**Nucleotide and cofactor changes in human PC-3 prostate cancer cells after pulses of fluid shear stress (HILIC LC-MS)**

Suspended PC-3 prostate cancer cells were forced ten times through a syringe and needle to mimic the shear stress that tumour cells meet in the bloodstream. They were snap-frozen immediately and compared with cells kept in suspension without shear. The targeted LC-MS panel covers nucleotides and redox cofactors.

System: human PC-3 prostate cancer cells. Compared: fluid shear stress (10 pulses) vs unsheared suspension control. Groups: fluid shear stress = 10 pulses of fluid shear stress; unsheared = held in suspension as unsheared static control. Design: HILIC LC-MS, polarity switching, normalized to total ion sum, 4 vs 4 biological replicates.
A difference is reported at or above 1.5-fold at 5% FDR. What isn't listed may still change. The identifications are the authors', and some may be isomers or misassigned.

Of 41 compounds tested, 1 was higher and none lower in “fluid shear stress” than in “unsheared”.

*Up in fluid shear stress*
Hypoxanthine: 4.8-fold, q=0.02.

Hypoxanthine clearly rose after shear. It is a product of adenine nucleotide degradation and commonly increases when ATP is consumed faster than it is regenerated.